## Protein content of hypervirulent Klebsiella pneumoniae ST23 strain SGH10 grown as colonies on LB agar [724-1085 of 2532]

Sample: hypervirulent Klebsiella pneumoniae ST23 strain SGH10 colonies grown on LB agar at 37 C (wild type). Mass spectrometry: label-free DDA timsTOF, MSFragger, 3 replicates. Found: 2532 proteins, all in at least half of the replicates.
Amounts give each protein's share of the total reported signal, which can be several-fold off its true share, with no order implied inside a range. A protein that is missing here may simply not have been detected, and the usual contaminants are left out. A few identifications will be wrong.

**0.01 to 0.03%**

| id | protein |
| --- | --- |
| AUB45411.1 | Chromosomal replication initiator protein DnaA |
| AUB45426.1 | 16 kDa heat shock protein B |
| AUB45428.1 | Mediator of hyperadherence YidE |
| AUB45520.1 | Ferredoxin--NADP(+) reductase |
| AUB45521.1 | Fructose-1,6-bisphosphatase, GlpX type |
| AUB45526.1 | Guanylate kinase |
| AUB45539.1 | Ribonuclease PH |
| AUB45549.1 | Phosphopantetheine adenylyltransferase |
| AUB45572.1 | Glycerol-3-phosphate dehydrogenase |
| AUB45575.1 | L-lactate dehydrogenase |
| AUB45579.1 | hypothetical protein SGH10_000170 |
| AUB45581.1 | Mannitol-1-phosphate 5-dehydrogenase |
| AUB45607.1 | putative exported protein |
| AUB45608.1 | 2-ketogluconate 6-phosphate reductase |
| AUB45614.1 | Outer membrane protein A precursor |
| AUB45644.1 | Cyclic di-GMP binding protein precursor |
| AUB45649.1 | Protein YhjJ, putative peptidase |
| AUB45650.1 | 2-dehydro-3-deoxygluconate kinase |
| AUB45669.1 | Low-affinity inorganic phosphate transporter |
| AUB45698.1 | Signal recognition particle receptor protein FtsY |
| AUB45699.1 | Cell division transporter, ATP-binding protein FtsE |
| AUB45703.1 | Gamma-aminobutyrate:alpha-ketoglutarate aminotransferase |
| AUB45705.1 | Branched-chain amino acid ABC transporter, amino acid-binding protein |
| AUB45708.1 | High-affinity leucine-specific transport system, periplasmic binding protein LivK |
| AUB45720.1 | hypothetical protein SGH10_000312 |
| AUB45724.1 | hypothetical protein SGH10_000316 |
| AUB45730.1 | 1,4-alpha-glucan (glycogen) branching enzyme, GH-13-type |
| AUB45733.1 | Glycogen synthase, ADP-glucose transglucosylase |
| AUB45735.1 | Aerobic glycerol-3-phosphate dehydrogenase |
| AUB45738.1 | Glycerol-3-phosphate regulon repressor GlpR |
| AUB45740.1 | Maltodextrin phosphorylase |
| AUB45743.1 | NfuA Fe-S protein maturation |
| AUB45755.1 | 33 kDa chaperonin (Heat shock protein 33) (HSP33) |
| AUB45784.1 | OsmC/Ohr family protein |
| AUB45795.1 | YheO-like PAS domain |
| AUB45839.1 | Methionyl-tRNA formyltransferase |
| AUB45855.1 | Ribosomal protein L11 methyltransferase |
| AUB45871.1 | TldD protein, part of TldE/TldD proteolytic complex |
| AUB45909.1 | putative P-loop-containing kinase |
| AUB45910.1 | PTS IIA-like nitrogen-regulatory protein PtsN |
| AUB45914.1 | LptA, protein essential for LPS transport across the periplasm |
| AUB45921.1 | putative ABC transporter, periplasmic component YrbD |
| AUB45922.1 | putative ABC transporter, auxiliary component YrbC |
| AUB45927.1 | Octaprenyl diphosphate synthase |
| AUB45945.1 | hypothetical protein SGH10_000544 |
| AUB45948.1 | Ribosome-binding factor A |
| AUB45954.1 | DEAD-box ATP-dependent RNA helicase CshA |
| AUB45960.1 | Acetyltransferase |
| AUB45969.1 | LppC putative lipoprotein |
| AUB45984.1 | Fructokinase |
| AUB45988.1 | 2-hydroxy-3-oxopropionate reductase |
| AUB45997.1 | Glutathione S-transferase, omega |
| AUB46007.1 | Uronate isomerase |
| AUB46025.1 | Autoinducer 2 (AI-2) modifying protein LsrG |
| AUB46028.1 | iron-chelator utilization protein |
| AUB46029.1 | Dihydroxyacetone kinase, ATP-dependent |
| AUB46031.1 | Phosphoenolpyruvate-dihydroxyacetone phosphotransferase |
| AUB46032.1 | Phosphoenolpyruvate-dihydroxyacetone phosphotransferase |
| AUB46056.1 | TsaD/Kae1/Qri7 protein, required for threonylcarbamoyladenosine t(6)A37 formation in tRNA |
| AUB46069.1 | tRNA nucleotidyltransferase |
| AUB46072.1 | Adenylate cyclase |
| AUB46081.1 | UPF0441 protein ygiB |
| AUB46087.1 | Topoisomerase IV subunit B |
| AUB46095.1 | Topoisomerase IV subunit A |
| AUB46101.1 | NADPH-dependent broad range aldehyde dehydrogenase YqhD |
| AUB46107.1 | Biopolymer transport protein ExbD/TolR |
| AUB46111.1 | Dienelactone hydrolase family |
| AUB46114.1 | hypothetical protein SGH10_000714 |
| AUB46117.1 | Transcriptional regulator, GntR family domain |
| AUB46141.1 | Nucleoside 5-triphosphatase RdgB (dHAPTP, dITP, XTP-specific) |
| AUB46144.1 | putative YggS-like protein |
| AUB46172.1 | Z-ring-associated protein ZapA |
| AUB46174.1 | Xaa-Pro aminopeptidase |
| AUB46180.1 | hypothetical protein SGH10_000781 |
| AUB46189.1 | Folate-dependent protein for Fe/S cluster synthesis/repair in oxidative stress |
| AUB46194.1 | Thiol:disulfide interchange protein DsbC |
| AUB46214.1 | hypothetical protein SGH10_000816 |
| AUB46228.1 | type 1 fimbriae major subunit FimA |
| AUB46236.1 | hypothetical protein SGH10_000838 |
| AUB46237.1 | Fimbriae usher protein StcC |
| AUB46238.1 | putative fimbrial-like protein |
| AUB46247.1 | 3-ketoacyl-CoA thiolase |
| AUB46283.1 | Thymidylate synthase |
| AUB46369.1 | NADPH dependent preQ0 reductase |
| AUB46380.1 | GTP pyrophosphokinase |
| AUB46413.1 | DNA mismatch repair protein MutS |
| AUB46464.1 | Arabinose 5-phosphate isomerase |
| AUB46475.1 | C-terminal domain of CinA type S, Protein Implicated in DNA repair function with RecA and MutS |
| AUB46483.1 | Glutamate--cysteine ligase |
| AUB46490.1 | Transcription repressor of tripartite multidrug resistance system |
| AUB46531.1 | Short-chain dehydrogenase/reductase SDR |
| AUB46570.1 | Outer membrane lipoprotein SmpA |
| AUB46578.1 | 16S rRNA processing protein RimM |
| AUB46598.1 | CDP-diacylglycerol--serine O-phosphatidyltransferase |
| AUB46602.1 | putative tRNA/rRNA methyltransferase yfiF |
| AUB46613.1 | Signal peptidase I |
| AUB46614.1 | Ribonuclease III |
| AUB46615.1 | GTP-binding protein Era |
| AUB46629.1 | Flavohemoprotein (Hemoglobin-like protein) (Flavohemoglobin) (Nitric oxide dioxygenase) |
| AUB46643.1 | tRNA:Cm32/Um32 methyltransferase |
| AUB46646.1 | Iron-sulfur cluster assembly scaffold protein IscU |
| AUB46649.1 | Chaperone protein HscA |
| AUB46656.1 | Alpha-2-macroglobulin |
| AUB46659.1 | 23S ribosomal RNA RNA methyltransferase N |
| AUB46666.1 | GTP-binding protein EngA |
| AUB46721.1 | Exopolyphosphatase |
| AUB46739.1 | YpfJ protein, zinc metalloprotease superfamily |
| AUB46744.1 | a glutathione-dependent thiol reductase |
| AUB46757.1 | Ethanolamine utilization polyhedral-body-like protein EutM |
| AUB46792.1 | DNA ligase |
| AUB46810.1 | putative PLP-dependent aminotransferase YfdZ |
| AUB46821.1 | Enoyl-CoA hydratase |
| AUB46825.1 | Chorismate synthase |
| AUB46835.1 | Aspartate-semialdehyde dehydrogenase |
| AUB46839.1 | Dihydrofolate synthase |
| AUB46840.1 | DedD protein |
| AUB46842.1 | Amidophosphoribosyltransferase |
| AUB46865.1 | Aspartate aminotransferase |
| AUB46874.1 | NADH-ubiquinone oxidoreductase chain H |
| AUB46901.1 | Glycerol-3-phosphate transporter |
| AUB46906.1 | 3-demethylubiquinone-9 3-methyltransferase |
| AUB46909.1 | DNA-binding capsular synthesis response regulator RcsB |
| AUB46923.1 | Nucleoid-associated protein NdpA |
| AUB46930.1 | 16S ribosomal RNA pseudouridine synthase A |
| AUB46963.1 | Cytidine deaminase |
| AUB46989.1 | Scaffold protein for [4Fe-4S] cluster assembly ApbC, MRP-like |
| AUB47006.1 | Ribitol 2-dehydrogenase |
| AUB47035.1 | Deoxycytidine triphosphate deaminase |
| AUB47051.1 | WcaH GDP-mannose mannosyl hydrolase |
| AUB47058.1 | dTDP-glucose 4,6-dehydratase |
| AUB47061.1 | hypothetical protein SGH10_001682 |
| AUB47072.1 | Histidinol-phosphatase |
| AUB47075.1 | ATP phosphoribosyltransferase |
| AUB47084.1 | DNA gyrase inhibitory protein |
| AUB47110.1 | ClbD 3-hydroxyacyl-coa dehydrogenase |
| AUB47117.1 |  |
| AUB47212.1 | hypothetical protein SGH10_001837 |
| AUB47224.1 | hypothetical protein SGH10_001850 |
| AUB47225.1 | Cytoplasmic alpha-amylase |
| AUB47227.1 | D-cysteine desulfhydrase |
| AUB47239.1 | Ferritin-like protein 2 |
| AUB47270.1 | Zinc ABC transporter, periplasmic-binding protein ZnuA |
| AUB47298.1 | Tail-specific protease precursor |
| AUB47299.1 | putative protease HtpX |
| AUB47324.1 | Long-chain-fatty-acid--CoA ligase |
| AUB47336.1 | Transcriptional regulator for fatty acid degradation FadR, GntR family |
| AUB47337.1 | SpoVR-like protein |
| AUB47344.1 | Ferrichrome-iron receptor |
| AUB47435.1 | Putative cold-shock protein |
| AUB47437.1 | Nucleoprotein/polynucleotide-associated enzyme |
| AUB47469.1 | Outer membrane lipoprotein LolB precursor |
| AUB47471.1 | Peptide chain release factor 1 |
| AUB47490.1 | Nitrate/nitrite response regulator protein |
| AUB47494.1 | Respiratory nitrate reductase alpha chain |
| AUB47511.1 | Oligopeptide transport system permease protein OppB |
| AUB47547.1 | hypothetical protein SGH10_002179 |
| AUB47555.1 | 5-methyltetrahydropteroyltriglutamate-- homocysteine methyltransferase |
| AUB47575.1 | L,D-transpeptidase YnhG |
| AUB47623.1 | Malate dehydrogenase |
| AUB47710.1 | Lysine decarboxylase family |
| AUB47714.1 | Cyclopropane-fatty-acyl-phospholipid synthase |
| AUB47724.1 | N-ethylmaleimide reductase |
| AUB47728.1 | Superoxide dismutase |
| AUB47766.1 | hypothetical protein SGH10_002401 |
| AUB47769.1 | Glucans biosynthesis protein D precursor |
| AUB47801.1 | Putative oxidoreductase YncB |
| AUB47837.1 | Catechol 1,2-dioxygenase |
| AUB47875.1 | hypothetical protein SGH10_002510 |
| AUB47911.1 | L-2,4-diaminobutyrate decarboxylase |
| AUB47955.1 | FMN oxidoreductase |
| AUB48017.1 | 2-hydroxy-3-oxopropionate reductase |
| AUB48025.1 | Fructose-specific phosphocarrier protein HPr |
| AUB48086.1 | Phenazine biosynthesis protein PhzF |
| AUB48133.1 | Universal stress protein G |
| AUB48193.1 | Fumarate and nitrate reduction regulatory protein |
| AUB48210.1 | Fumarate hydratase class II |
| AUB48225.1 | NAD-dependent glyceraldehyde-3-phosphate dehydrogenase |
| AUB48228.1 | Protein ydcF |
| AUB48234.1 | Arginine N-succinyltransferase |
| AUB48244.1 | O-methyltransferase |
| AUB48248.1 | Phenylacetic acid degradation protein PaaY |
| AUB48262.1 | Aldehyde dehydrogenase |
| AUB48280.1 | tRNA(Cytosine32)-2-thiocytidine synthetase |
| AUB48284.1 | Nucleoside-diphosphate-sugar epimerase |
| AUB48304.1 | D-beta-hydroxybutyrate dehydrogenase |
| AUB48354.1 | Periplasmic Murein Peptide-Binding Protein MppA |
| AUB48368.1 | Phage shock protein A |
| AUB48384.1 | Exoribonuclease II |
| AUB48389.1 | Orotidine 5'-phosphate decarboxylase |
| AUB48393.1 | GTP cyclohydrolase II |
| AUB48396.1 | Cys regulon transcriptional activator CysB |
| AUB48397.1 | DNA topoisomerase I |
| AUB48401.1 | Short chain dehydrogenase |
| AUB48403.1 | 23S ribosomal RNA pseudouridine synthase B |
| AUB48411.1 | Tryptophan synthase beta chain |
| AUB48412.1 | Tryptophan synthase alpha chain |
| AUB48430.1 | 2-deoxyglucose-6-phosphate hydrolase YniC |
| AUB48442.1 | PTS system, chitobiose-specific IIB component |
| AUB48447.1 | Succinylglutamate desuccinylase |
| AUB48448.1 | Succinylarginine dihydrolase |
| AUB48463.1 | NADP-specific glutamate dehydrogenase |
| AUB48469.1 | Signal peptide peptidase SppA |
| AUB48470.1 | L-asparaginase I, cytoplasmic |
| AUB48481.1 | UPF0229 protein YeaH |
| AUB48500.1 | CTP synthase |
| AUB48535.1 | Phage tail fiber protein |
| AUB48574.1 | tRNA-specific 2-thiouridylase MnmA |
| AUB48583.1 | Tripeptide aminopeptidase |
| AUB48603.1 | Lipoprotein releasing system ATP-binding protein LolD |
| AUB48605.1 | Transcription-repair coupling factor |
| AUB48613.1 | Beta N-acetyl-glucosaminidase |
| AUB48625.1 | Acyl carrier protein |
| AUB48631.1 | putative ribosomal protein |
| AUB48647.1 | N-methyl-L-amino-acid oxidase |
| AUB48655.1 | Glucans biosynthesis glucosyltransferase H |
| AUB48661.1 | Putative oxidoreductase component of anaerobic dehydrogenase |
| AUB48662.1 | Putative hydrolase YcdX |
| AUB48666.1 | Nicotinamidase family protein YcaC |
| AUB48675.1 | Proline/sodium symporter PutP Propionate/sodium symporter |
| AUB48689.1 | hypothetical protein SGH10_003326 |
| AUB48723.1 | Oligopeptide ABC transporter, periplasmic oligopeptide-binding protein OppA |
| AUB48743.1 | Paraquat-inducible protein B |
| AUB48745.1 | ATPase component of ABC transporters with duplicated ATPase domains |
| AUB48768.1 | Chromosome partition protein MukB |
| AUB48769.1 | Chromosome partition protein MukE |
| AUB48778.1 | Lipid A export ATP-binding/permease protein MsbA |
| AUB48782.1 | Cytidylate kinase |
| AUB48783.1 | 5-Enolpyruvylshikimate-3-phosphate synthase |
| AUB48786.1 | hypothetical protein SGH10_003424 |
| AUB48789.1 | Pyruvate formate-lyase activating enzyme |
| AUB48828.1 | Arginine ABC transporter, periplasmic arginine-binding protein ArtJ |
| AUB48854.1 | biofilm regulator BssR |
| AUB48856.1 | Ribosomal protein S12p Asp88 methylthiotransferase |
| AUB48885.1 | Glutamate transport membrane-spanning protein |
| AUB48915.1 | Molybdenum cofactor biosynthesis protein MoaB |
| AUB48937.1 | Universal stress protein G |
| AUB48972.1 | MotA/TolQ/ExbB proton channel family protein |
| AUB48989.1 | Pyrrolidone-carboxylate peptidase |
| AUB49016.1 | PTS system, N-acetylglucosamine-specific IIA component |
| AUB49018.1 | N-acetylglucosamine-6-phosphate deacetylase |
| AUB49020.1 | Phosphatase NagD predicted to act in N-acetylglucosamine utilization subsystem |
| AUB49021.1 | unnamed protein product SGH10_003666 |
| AUB49026.1 | Magnesium and cobalt efflux protein CorC |
| AUB49029.1 | Glutamate Aspartate transport system permease protein GltJ |
| AUB49045.1 | Rare lipoprotein A precursor |
| AUB49047.1 | putative lipoate regulatory protein YbeD |
| AUB49050.1 | Lipoate synthase |
| AUB49098.1 | 2,3-dihydro-2,3-dihydroxybenzoate dehydrogenase |
| AUB49100.1 | 2,3-dihydroxybenzoate-AMP ligase |
| AUB49101.1 | Isochorismate synthase |
| AUB49114.1 | Putative transcriptional regulator of sorbose uptake and utilization proteins |
| AUB49129.1 | Choline dehydrogenase |
| AUB49227.1 | Lysyl-tRNA synthetase (class II) |
| AUB49229.1 | Lysine decarboxylase, inducible |
| AUB49234.1 | acetyltransferase, GNAT family |
| AUB49254.1 | Phosphoribosylaminoimidazole carboxylase catalytic subunit |
| AUB49284.1 | Putative stomatin/prohibitin-family membrane protease subunit YbbK |
| AUB49287.1 | Lead, cadmium, zinc and mercury transporting ATPase |
| AUB49359.1 | Cell division protein BolA |
| AUB49381.1 | tRNA S(4)U 4-thiouridine synthase (former ThiI) |
| AUB49384.1 | 1-deoxy-D-xylulose 5-phosphate synthase |
| AUB49387.1 | Thiamine-monophosphate kinase |
| AUB49391.1 | Ribonucleotide reductase transcriptional regulator NrdR |
| AUB49399.1 | tRNA-guanine transglycosylase |
| AUB49422.1 | DNA recombination-dependent growth factor C |
| AUB49427.1 | hypothetical protein SGH10_004080 |
| AUB49442.1 | Porphobilinogen synthase |
| AUB49483.1 | Glutamate 5-kinase |
| AUB49484.1 | Gamma-glutamyl phosphate reductase |
| AUB49488.1 | lies within a region of low G+C composition relative to surrounding sequence |
| AUB49514.1 | hypothetical protein SGH10_004168 |
| AUB49524.1 | Na(+)-translocating NADH-quinone reductase subunit C |
| AUB49531.1 | Aliphatic amidase AmiE |
| AUB49543.1 | Methylglyoxal reductase, acetol producing |
| AUB49552.1 | Copper homeostasis protein CutF precursor / Lipoprotein NlpE involeved in surface adhesion |
| AUB49558.1 | hypothetical protein SGH10_004219 |
| AUB49566.1 | UDP-3-O-[3-hydroxymyristoyl] glucosamine N-acyltransferase |
| AUB49595.1 | Multimodular transpeptidase-transglycosylase |
| AUB49601.1 | alpha-dextrin endo-1,6-alpha-glucosidase precursor (pullulanase precursor) |
| AUB49621.1 | Poly(A) polymerase |
| AUB49623.1 | 3-methyl-2-oxobutanoate hydroxymethyltransferase |
| AUB49624.1 | Pantoate--beta-alanine ligase |
| AUB49632.1 | Glucose dehydrogenase, PQQ-dependent |
| AUB49655.1 | Quinolinate phosphoribosyltransferase [decarboxylating] |
| AUB49669.1 | Cell division protein FtsA |
| AUB49676.1 | UDP-N-acetylmuramoylalanine--D-glutamate ligase |
| AUB49678.1 | UDP-N-acetylmuramoylalanyl-D-glutamyl-2,6- diaminopimelate--D-alanyl-D-alanine ligase |
| AUB49679.1 | UDP-N-acetylmuramoylalanyl-D-glutamate--2,6- diaminopimelate ligase |
| AUB49686.1 | Acetolactate synthase large subunit |
| AUB49695.1 | 3-dehydroquinate dehydratase I |
| AUB49711.1 | RNA polymerase associated protein RapA |
| AUB49721.1 | SSU rRNA (adenine(1518)-N(6)/adenine(1519)-N(6))- dimethyltransferase |
| AUB49724.1 | Dihydrofolate reductase |
| AUB49731.1 | 4-hydroxy-tetrahydrodipicolinate reductase |
| AUB49750.1 | Molybdopterin biosynthesis molybdochelatase MogA |
| AUB49753.1 | UPF0246 protein YaaA |
| AUB49773.1 | Phosphoserine phosphatase |
| AUB49789.1 | 16S ribosomal RNA methyltransferase C |
| AUB49808.1 | Glucosamine--fructose-6-phosphate aminotransferase [isomerizing] |
| AUB49831.1 | 5-carboxymethyl-2-hydroxymuconate semialdehyde dehydrogenase |
| AUB49884.1 | Outer membrane lipoprotein blc precursor |
| AUB49972.1 | Alcohol dehydrogenase |
| AUB49981.1 | Epi-inositol hydrolase |
| AUB49983.1 | 5-keto-2-deoxygluconokinase |
| AUB49988.1 | hypothetical protein SGH10_004657 |
| AUB49999.1 | Aspartate carbamoyltransferase |
| AUB50000.1 | Aspartate carbamoyltransferase regulatory chain (PyrI) |
| AUB50004.1 | PTS system, trehalose-specific IIB component |
| AUB50005.1 | Trehalose-6-phosphate hydrolase |
| AUB50010.1 | Ribonucleotide reductase of class III (anaerobic), large subunit |
| AUB50026.1 | TldE protein, part of TldE/TldD proteolytic complex |
| AUB50039.1 | UPF0131 protein YtfP |
| AUB50049.1 | NADPH:quinone oxidoreductase 2 |
| AUB50072.1 | Acyl-CoA dehydrogenase |
| AUB50073.1 | 23S rRNA (guanosine-2'-O-) -methyltransferase rlmB |
| AUB50081.1 | GTP-binding protein HflX |
| AUB50082.1 | RNA-binding protein Hfq |
| AUB50090.1 | 3'-to-5' oligoribonuclease (orn) |
| AUB50092.1 | Phosphatidylserine decarboxylase |
| AUB50124.1 | Transcriptional regulator, TetR family |
| AUB50142.1 | L-Proline/Glycine betaine transporter ProP |
| AUB50143.1 | Alkylphosphonate utilization operon protein PhnA |
| AUB50212.1 | Excinuclease ABC subunit A |
| AUB50213.1 | Protein yjbR |
| AUB50228.1 | SOS-response repressor and protease LexA |
| AUB50235.1 | Maltose/maltodextrin transport ATP-binding protein MalK |
| AUB50237.1 | Maltose/maltodextrin ABC transporter, substrate binding periplasmic protein MalE |
| AUB50252.1 | Alpha-aspartyl dipeptidase Peptidase E |
| AUB50254.1 | 5-methyltetrahydrofolate--homocysteine methyltransferase |
| AUB50260.1 | Putative acetyltransferase |
| AUB50262.1 | Phosphoribosylamine--glycine ligase |
| AUB50271.1 | Uroporphyrinogen III decarboxylase |
| AUB50273.1 | Regulator of sigma D |
| AUB50300.1 | Enoyl-CoA hydratase |
| AUB50301.1 | 3-ketoacyl-CoA thiolase |
| AUB50303.1 | 3-polyprenyl-4-hydroxybenzoate carboxy-lyase |
| AUB50325.1 | putative protein PaaI, involved in aromatic compounds catabolism |
| AUB50329.1 | Putative FMN hydrolase |
| AUB50336.1 | Porphobilinogen deaminase |
| AUB50352.1 | regulator of length of O-antigen component of lipopolysaccharide chains |
| AUB50363.1 | Peptidyl-prolyl cis-trans isomerase PpiC |
| AUB50367.1 | Dihydroxy-acid dehydratase |
| AUB50376.1 | Outer membrane vitamin B12 receptor BtuB |
| AUB50377.1 | tRNA (uracil(54)-C5)-methyltransferase |
| AUB50383.1 | Acetylglutamate kinase |
| AUB50386.1 | Phosphoenolpyruvate carboxylase |
| AUB50400.1 | Methionine repressor MetJ |
| AUB50403.1 | Transcriptional (co)regulator CytR |
| AUB50408.1 | Ribonuclease E inhibitor RraA |
| AUB50445.1 | formate dehydrogenase formation protein FdhE |
| AUB50452.1 | Alpha-D-glucose-1-phosphatase |
| AUB50460.1 | GTP-binding protein EngB |
| AUB50461.1 | DNA polymerase I |
| AUB50504.1 | Endo-1,4-beta-xylanase A precursor |
| AUB50506.1 | Putative phosphatase YieH |
| AUB50514.1 | GTPase and tRNA-U34 5-formylation enzyme TrmE |
| AUB50587.1 | hypothetical protein SGH10_005288 (plasmid) |
| AUB50639.1 | DNA-binding protein H-NS (plasmid) |
| AUB50648.1 | Iron(III) dicitrate transport protein FecA (plasmid) |
| AUB50695.1 | hypothetical protein SGH10_005396 (plasmid) |
| AUB50741.1 | hypothetical protein SGH10_005442 (plasmid) |
| AUB50743.1 | hypothetical protein SGH10_005444 (plasmid) |